PFI0700c tRNA (guanine(37)-N(1))-methyltransferase in Plasmodium falciparum

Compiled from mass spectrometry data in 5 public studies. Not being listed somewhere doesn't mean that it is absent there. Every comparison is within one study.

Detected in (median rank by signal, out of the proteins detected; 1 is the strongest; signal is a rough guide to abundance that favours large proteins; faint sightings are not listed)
• cultured cells  #1200 of 3800 (2 studies, 1100 to 1300)
• asexual blood stage (Plasmodium falciparum with Homo sapiens)  #1900 of 5900 (1 study)
• gametocytes  #1700 of 3500 (2 studies, 1200 to 2200)
• stage V gametocytes  #1400 of 2300 (1 study)